# LOC100803493 (Apoptosis inhibitor 5), Glycine max

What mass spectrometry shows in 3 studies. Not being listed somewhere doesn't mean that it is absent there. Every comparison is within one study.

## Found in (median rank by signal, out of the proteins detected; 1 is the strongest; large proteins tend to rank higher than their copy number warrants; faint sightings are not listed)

root; no. 1700 of 5500 (1 study)
seed; no. 1700 of 3500 (1 study)
leaf; no. 3000 of 7200 (1 study)